**Gap junction gamma-2 protein (Gjc2), Rattus norvegicus**

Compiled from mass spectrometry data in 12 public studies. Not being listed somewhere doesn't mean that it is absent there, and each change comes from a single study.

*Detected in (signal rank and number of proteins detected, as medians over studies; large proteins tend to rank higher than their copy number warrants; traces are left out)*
trigeminal ganglion; #1500 of 4800 (1 study)
cerebellar white matter; #1600 of 4900 (1 study)
spinal cord; #1900 of 5500 (4 studies, 1000 to 4600)
hippocampus; #3500 of 8500 (2 studies, 2100 to 4800)
brain; #2400 of 3500 (3 studies, 1900 to 3200)

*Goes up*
Fbxw7 siRNA knockdown vs non-targeting control siRNA, in rat primary oligodendrocyte precursor cells differentiated into oligodendrocytes in culture for 72 h after siRNA electroporation: 1.6x (n=5)